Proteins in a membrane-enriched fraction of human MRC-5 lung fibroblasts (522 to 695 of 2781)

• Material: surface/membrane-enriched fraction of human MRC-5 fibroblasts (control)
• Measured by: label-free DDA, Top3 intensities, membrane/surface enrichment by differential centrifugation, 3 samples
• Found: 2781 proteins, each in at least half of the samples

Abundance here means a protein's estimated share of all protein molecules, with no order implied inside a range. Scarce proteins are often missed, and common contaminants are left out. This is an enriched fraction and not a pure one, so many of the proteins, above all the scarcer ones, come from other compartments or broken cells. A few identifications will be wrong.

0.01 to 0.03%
gene,accession,description,usual location
ACSL4,O60488,Long-chain-fatty-acid--CoA ligase 4,mitochondrion and peroxisome
ACTR3,P61158,Actin-related protein 3,cytoplasm and cytoskeleton
ADGRE5,P48960,Adhesion G protein-coupled receptor E5,cell membrane and secreted
AGTRAP,Q6RW13,Type-1 angiotensin II receptor-associated protein,endoplasmic reticulum and Golgi
ANO6,Q4KMQ2,Anoctamin-6,cell membrane
AP2M1,Q96CW1,AP-2 complex subunit mu,cell membrane and membrane
AP3B1,O00203,AP-3 complex subunit beta-1,cytoplasmic vesicle and clathrin-coated vesicle membrane
ARF1/ARF3,P84077,ADP-ribosylation factor 1,Golgi and synapse
ATP5F1B,P06576,"ATP synthase F(1) complex subunit beta, mitochondrial",mitochondrion
ATP5MF,P56134,"ATP synthase F(0) complex subunit f, mitochondrial",mitochondrion
ATP5MG,O75964,"ATP synthase F(0) complex subunit g, mitochondrial",mitochondrion
ATP6V0A1,Q93050,V-type proton ATPase 116 kDa subunit a 1,cytoplasmic vesicle and clathrin-coated vesicle membrane
ATP6V0C,P27449,V-type proton ATPase 16 kDa proteolipid subunit c,cytoplasmic vesicle and clathrin-coated vesicle membrane
ATP6V1B2,P21281,"V-type proton ATPase subunit B, brain isoform",apical cell membrane and melanosome
ATP6V1E1,P36543,V-type proton ATPase subunit E 1,apical cell membrane and cytoplasmic vesicle
ATP8B1,O43520,Phospholipid-transporting ATPase IC,cell membrane and apical cell membrane
B3GAT3,O94766,Galactosylgalactosylxylosylprotein 3-beta-glucuronosyltransferase 3,Golgi
BAX,Q07812,Apoptosis regulator BAX,mitochondrion and cytoplasm
BCAM,P50895,Basal cell adhesion molecule,cell membrane
BMPR2,Q13873,Bone morphogenetic protein receptor type-2,cell membrane
BPNT2,Q9NX62,"Golgi-resident adenosine 3',5'-bisphosphate 3'-phosphatase",Golgi
CAPN2,P17655,Calpain-2 catalytic subunit,cytoplasm and cell membrane
CAPNS1,P04632,Calpain small subunit 1,cytoplasm and cell membrane
CCT3,P49368,T-complex protein 1 subunit gamma,cytoplasm
CD151,P48509,CD151 antigen,cell membrane
CD248,Q9HCU0,Endosialin,membrane
CD47,Q08722,Leukocyte surface antigen CD47,cell membrane
CDH15,P55291,Cadherin-15,cell membrane
CFAP97,Q9P2B7,Cilia- and flagella-associated protein 97,
CHP1,Q99653,Calcineurin B homologous protein 1,nucleus and cytoplasm
CISD2,Q8N5K1,CDGSH iron-sulfur domain-containing protein 2,endoplasmic reticulum and mitochondrion
CLPTM1,O96005,Putative lipid scramblase CLPTM1,membrane
CNN3,Q15417,Calponin-3,
COL6A3,P12111,Collagen alpha-3(VI) chain,secreted and extracellular space
COPG1,Q9Y678,Coatomer subunit gamma-1,cytoplasm and Golgi
CRYAB,P02511,Alpha-crystallin B chain,cytoplasm and nucleus
CYBRD1,Q53TN4,Plasma membrane ascorbate-dependent reductase CYBRD1,cell membrane and apical cell membrane
CYFIP1,Q7L576,Cytoplasmic FMR1-interacting protein 1,cytoplasm and perinuclear region
DEGS1,O15121,Sphingolipid delta(4)-desaturase DES1,mitochondrion and endoplasmic reticulum
DHRS7,Q9Y394,Dehydrogenase/reductase SDR family member 7,endoplasmic reticulum
DHX9,Q08211,ATP-dependent RNA helicase A,nucleus and nucleoplasm
DNAJA1,P31689,DnaJ homolog subfamily A member 1,membrane and cytoplasm
DNAJC13,O75165,DnaJ homolog subfamily C member 13,early endosome and early endosome membrane
DPP4,P27487,Dipeptidyl peptidase 4,secreted and cell membrane
DYNC1H1,Q14204,Cytoplasmic dynein 1 heavy chain 1,cytoplasm and cytoskeleton
EDC4,Q6P2E9,Enhancer of mRNA-decapping protein 4,cytoplasm and p-body
EEF1D,P29692,Elongation factor 1-delta,nucleus
EIF3C/EIF3CL,Q99613,Eukaryotic translation initiation factor 3 subunit C,cytoplasm
EIF3D,O15371,Eukaryotic translation initiation factor 3 subunit D,cytoplasm
EIF3F,O00303,Eukaryotic translation initiation factor 3 subunit F,cytoplasm
EIF3K,Q9UBQ5,Eukaryotic translation initiation factor 3 subunit K,nucleus and cytoplasm
EIF3L,Q9Y262,Eukaryotic translation initiation factor 3 subunit L,cytoplasm
EIF4G1,Q04637,Eukaryotic translation initiation factor 4 gamma 1,cytoplasm and nucleus
EMC1,Q8N766,ER membrane protein complex subunit 1,endoplasmic reticulum
EMC7,Q9NPA0,Endoplasmic reticulum membrane protein complex subunit 7,endoplasmic reticulum
ENDOD1,O94919,Endonuclease domain-containing 1 protein,secreted
EPHB2,P29323,Ephrin type-B receptor 2,cell membrane and cell projection
EPHX1,P07099,Epoxide hydrolase 1,microsome membrane and endoplasmic reticulum
ESYT2,A0FGR8,Extended synaptotagmin-2,cell membrane and endoplasmic reticulum
EVA1B,Q9NVM1,Protein eva-1 homolog B,membrane
FAP,Q12884,Prolyl endopeptidase FAP,cell surface and cell membrane
FAT1,Q14517,Protocadherin Fat 1,cell membrane and nucleus
FKBP15,Q5T1M5,FK506-binding protein 15,cytoplasm and cell projection
GCN1,Q92616,Stalled ribosome sensor GCN1,cytoplasm
GOSR2,O14653,Golgi SNAP receptor complex member 2,Golgi and endoplasmic reticulum
GSN,P06396,Gelsolin,cytoplasm and cytoskeleton
GTF3C1,Q12789,General transcription factor 3C polypeptide 1,nucleus
H2AC14/H2AC12/H2AC11/…,Q99878,Histone H2A type 1-J,nucleus and chromosome
H2AC6/H2AC25/H2AC4,Q93077,Histone H2A type 1-C,nucleus and chromosome
H3C1/H3-4/H3-5,P68431,Histone H3.1,nucleus and chromosome
HADHA,P40939,"Trifunctional enzyme subunit alpha, mitochondrial",mitochondrion
HDLBP,Q00341,Vigilin,cytoplasm and nucleus
HK1,P19367,Hexokinase-1,mitochondrion and cytoplasm
HSPA1A/HSPA1B,P0DMV8,Heat shock 70 kDa protein 1A,cytoplasm and nucleus
HSPD1,P10809,"60 kDa heat shock protein, mitochondrial",mitochondrion
IFITM2,Q01629,Interferon-induced transmembrane protein 2,cell membrane and lysosome
ILF2,Q12905,Interleukin enhancer-binding factor 2,nucleus and nucleolus
ILK,Q13418,Scaffold protein ILK,cell junction and focal adhesion
IPO7,O95373,Importin-7,cytoplasm and nucleus
ITGA1,P56199,Integrin alpha-1,membrane
ITGA11,Q9UKX5,Integrin alpha-11,membrane
ITGB5,P18084,Integrin beta-5,cell membrane
JAK1,P23458,Tyrosine-protein kinase JAK1,endomembrane system
KIDINS220,Q9ULH0,Kinase D-interacting substrate of 220 kDa,membrane and late endosome
LDHA,P00338,L-lactate dehydrogenase A chain,cytoplasm
LNPK,Q9C0E8,Endoplasmic reticulum junction formation protein lunapark,endoplasmic reticulum
LRRC8A,Q8IWT6,Volume-regulated anion channel subunit LRRC8A,cell membrane and lysosome
LSS,P48449,Lanosterol synthase,endoplasmic reticulum
MACF1,Q9UPN3,"Microtubule-actin cross-linking factor 1, isoforms 1/2/3/4/5",cytoplasm and cytoskeleton
MAGT1,Q9H0U3,Dolichyl-diphosphooligosaccharide--protein glycosyltransferase subunit MAGT1,cell membrane and endoplasmic reticulum
MARCKS,P29966,Myristoylated alanine-rich C-kinase substrate,cell membrane and cytoplasm
MGAT2,Q10469,"Alpha-1,6-mannosyl-glycoprotein 2-beta-N-acetylglucosaminyltransferase",Golgi
MGLL,Q99685,Monoglyceride lipase,cytoplasm and cytosol
MMGT1,Q8N4V1,ER membrane protein complex subunit 5,endoplasmic reticulum and Golgi
MYL6,P60660,Myosin light polypeptide 6,
NAP1L1,P55209,Nucleosome assembly protein 1-like 1,nucleus and melanosome
NIBAN2,Q96TA1,Protein Niban 2,cytoplasm and cytosol
NNT,Q13423,"NAD(P) transhydrogenase, mitochondrial",mitochondrion
NOTCH2,Q04721,Neurogenic locus notch homolog protein 2,cell membrane and nucleus
NPC1,O15118,NPC intracellular cholesterol transporter 1,late endosome membrane and lysosome
NUP155,O75694,Nuclear pore complex protein Nup155,nucleus and nuclear pore complex
OCC1,Q8TAD7,Overexpressed in colon carcinoma 1 protein,
OSBPL8,Q9BZF1,Oxysterol-binding protein-related protein 8,endoplasmic reticulum and nucleus
PARP4,Q9UKK3,Protein mono-ADP-ribosyltransferase PARP4,cytoplasm and nucleus
PDCD6,O75340,Programmed cell death protein 6,endoplasmic reticulum and cytoplasmic vesicle
PDIA4,P13667,Protein disulfide-isomerase A4,endoplasmic reticulum and melanosome
PHGDH,O43175,D-3-phosphoglycerate dehydrogenase,
PIGS,Q96S52,GPI-anchor transamidase component PIGS,endoplasmic reticulum
PIK3C2A,O00443,Phosphatidylinositol 4-phosphate 3-kinase C2 domain-containing subunit alpha,cell membrane and cytoplasmic vesicle
PLPP3,O14495,Phospholipid phosphatase 3,cell membrane and basolateral cell membrane
PTPRD,P23468,Receptor-type tyrosine-protein phosphatase delta,membrane
PTPRK,Q15262,Receptor-type tyrosine-protein phosphatase kappa,cell junction and adherens junction
QARS1,P47897,Glutamine--tRNA ligase,cytoplasm and cytosol
RAB32,Q13637,Ras-related protein Rab-32,mitochondrion and cytoplasmic vesicle
RAB35,Q15286,Ras-related protein Rab-35,cell membrane and membrane
RAB3D,O95716,Ras-related protein Rab-3D,cell membrane
RAB8B,Q92930,Ras-related protein Rab-8B,cell membrane and cytoplasmic vesicle
RAB9A,P51151,Ras-related protein Rab-9A,cell membrane and endoplasmic reticulum
RALB,P11234,Ras-related protein Ral-B,cell membrane and midbody
RALY,Q9UKM9,RNA-binding protein Raly,nucleus
RANGAP1,P46060,Ran GTPase-activating protein 1,cytoplasm and nucleus
RAP1A,P62834,Ras-related protein Rap-1A,cell membrane and cytoplasm
RAP2B,P61225,Ras-related protein Rap-2b,recycling endosome membrane
RNF11,Q9Y3C5,RING finger protein 11,early endosome and recycling endosome
RNF24,Q9Y225,RING finger protein 24,Golgi
RPL31,P62899,Large ribosomal subunit protein eL31,cytoplasm
RPLP1,P05386,Large ribosomal subunit protein P1,
RPS4Y1,P22090,"Small ribosomal subunit protein eS4, Y isoform 1",
SEC23A,Q15436,Protein transport protein Sec23A,cytoplasmic vesicle and copii-coated vesicle membrane
SEC24C,P53992,Protein transport protein Sec24C,cytoplasmic vesicle and copii-coated vesicle membrane
SEC63,Q9UGP8,Translocation protein SEC63 homolog,endoplasmic reticulum
SEPTIN9,Q9UHD8,Septin-9,cytoplasm and cytoskeleton
SERPINE1,P05121,Plasminogen activator inhibitor 1,secreted
SF3B1,O75533,Splicing factor 3B subunit 1,nucleus
SIRPA,P78324,Tyrosine-protein phosphatase non-receptor type substrate 1,membrane
SLC16A1,P53985,Monocarboxylate transporter 1,cell membrane and basolateral cell membrane
SLC31A1,O15431,High affinity copper uptake protein 1,cell membrane and early endosome membrane
SLC35E1,Q96K37,Solute carrier family 35 member E1,membrane
SLC35F6,Q8N357,Solute carrier family 35 member F6,mitochondrion and lysosome
SLC4A2,P04920,Anion exchange protein 2,apical cell membrane and basolateral cell membrane
SLC4A7,Q9Y6M7,Sodium bicarbonate cotransporter 3,basolateral cell membrane and apical cell membrane
SNRNP200,O75643,U5 small nuclear ribonucleoprotein 200 kDa helicase,nucleus
SPCS3,P61009,Signal peptidase complex subunit 3,endoplasmic reticulum
SPPL2A,Q8TCT8,Signal peptide peptidase-like 2A,late endosome membrane and lysosome
SYT11,Q9BT88,Synaptotagmin-11,cytoplasmic vesicle membrane and perikaryon
TECR,Q9NZ01,Very-long-chain enoyl-CoA reductase,endoplasmic reticulum
THY1,P04216,Thy-1 membrane glycoprotein,cell membrane
TMCO1,Q9UM00,Calcium load-activated calcium channel,endoplasmic reticulum and Golgi
TMEM200A,Q86VY9,Transmembrane protein 200A,membrane
TMEM205,Q6UW68,Transmembrane protein 205,membrane
TMEM214,Q6NUQ4,Transmembrane protein 214,endoplasmic reticulum
TMEM258,P61165,Dolichyl-diphosphooligosaccharide--protein glycosyltransferase subunit TMEM258,membrane and endoplasmic reticulum
TMEM30A,Q9NV96,Cell cycle control protein 50A,membrane and cell membrane
TMTC3,Q6ZXV5,Protein O-mannosyl-transferase TMTC3,membrane and endoplasmic reticulum
TNFRSF10B,O14763,Tumor necrosis factor receptor superfamily member 10B,membrane
TOMM22,Q9NS69,Mitochondrial import receptor subunit TOM22 homolog,mitochondrion
TOMM6,Q96B49,Mitochondrial import receptor subunit TOM6 homolog,mitochondrion
TOR1AIP2,Q8NFQ8,Torsin-1A-interacting protein 2,endoplasmic reticulum and nucleus
TRIM28,Q13263,Transcription intermediary factor 1-beta,nucleus
TSPAN3,O60637,Tetraspanin-3,membrane
VAMP7,P51809,Vesicle-associated membrane protein 7,cytoplasmic vesicle and secretory vesicle membrane
VAPA,Q9P0L0,Vesicle-associated membrane protein-associated protein A,endoplasmic reticulum and cell membrane
VAPB,O95292,Vesicle-associated membrane protein-associated protein B/C,endoplasmic reticulum
VARS1,P26640,Valine--tRNA ligase,
VCL,P18206,Vinculin,cell membrane and cell junction
VDAC3,Q9Y277,Non-selective voltage-gated ion channel VDAC3,mitochondrion and membrane
VKORC1,Q9BQB6,Vitamin K epoxide reductase complex subunit 1,endoplasmic reticulum
VMP1,Q96GC9,Vacuole membrane protein 1,endoplasmic reticulum and cell membrane
VPS4A,Q9UN37,Vacuolar protein sorting-associated protein 4A,late endosome membrane and midbody
VTI1B,Q9UEU0,Vesicle transport through interaction with t-SNAREs homolog 1B,early endosome membrane and late endosome membrane
XPR1,Q9UBH6,Solute carrier family 53 member 1,cell membrane
YBX1,P67809,Y-box-binding protein 1,cytoplasm and nucleus
YWHAZ,P63104,14-3-3 protein zeta/delta,cytoplasm and melanosome
ZMPSTE24,O75844,CAAX prenyl protease 1 homolog,endoplasmic reticulum and nucleus